## PE 42:4

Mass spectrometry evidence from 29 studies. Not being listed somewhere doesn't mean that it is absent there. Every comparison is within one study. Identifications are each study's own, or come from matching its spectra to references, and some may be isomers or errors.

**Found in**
- liver (Mus musculus): 5 studies
- sciatic nerve (Mus musculus): 3 studies
- Huh-7 Lok cells (Homo sapiens): 2 studies
- brain (Mus musculus): 2 studies
- kidney (Mus musculus): 2 studies
- cultured cells (Trypanosoma brucei brucei): 2 studies
- leaf (Arabidopsis thaliana): 1 study
- root (Arabidopsis thaliana): 1 study
- Huh7 cells (Homo sapiens): 1 study
- GSC 8-11 cells (Homo sapiens): 1 study
- skeletal muscle (Homo sapiens): 1 study
- muscle (Homo sapiens): 1 study
- BT-549 cells (Homo sapiens): 1 study
- prostate (Homo sapiens): 1 study
- 22Rv1 cells (Homo sapiens): 1 study
- hepatocytes (Homo sapiens): 1 study
- HEK293T cells (Homo sapiens): 1 study
- frontal cortex (Homo sapiens): 1 study
- ear skin (Mus musculus): 1 study
- small intestine (Mus musculus): 1 study
- testis (Mus musculus): 1 study
- retina (Mus musculus): 1 study
- dorsal root ganglion (Mus musculus): 1 study
- epididymal adipose tissue (Mus musculus): 1 study
- cerebral cortex (Mus musculus): 1 study
- skeletal muscle (Mus musculus): 1 study
- spinal cord (Mus musculus): 1 study
- distal colon (Rattus norvegicus): 1 study
- colon (Rattus norvegicus): 1 study
- intestinal neoplasm (Rattus norvegicus): 1 study

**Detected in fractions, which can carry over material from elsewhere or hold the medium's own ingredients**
- corpus luteum, lipid droplets (Bos taurus): 1 study
- frontal cortex, extracellular vesicles (Homo sapiens): 1 study
- skeletal muscle, mitochondria (Mus musculus): 1 study

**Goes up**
- Fads2 knockout vs wild type, in testis of 8-10 week old male C57BL/6J mice: 4.3x (n=3)

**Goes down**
- Fads2 knockout vs wild type, in brain of 8-10 week old male C57BL/6J mice: 2.1x (n=3)
- aged (112 weeks) vs young (8 weeks), in cerebral cortex of male C57BL/6J mice: 1.6x (n=5)
- fish oil vs control, in colon of rats: 2.6x (n=3)
- fish oil vs no fish oil, with tumor, in distal colon of rats: 1.8x (n=3)
- Fads2 knockout vs wild type, in ear skin of 8-10 week old male C57BL/6J mice: 3.8x (n=3)
- nitrogen starvation (3 days) vs nitrogen-replete medium, wild type, in leaves of hydroponically grown Arabidopsis thaliana Col-0 seedlings: 11x (n=4)
- aged (112 weeks) vs young (8 weeks), in femoral muscle of male C57BL/6J mice: 1.6x (n=5)
- Cre-positive (Myrf loss) vs Cre-negative, 12 weeks after tamoxifen, in spinal cord of Plp1-iCKO-Myrf mice: 2.5x (n=5)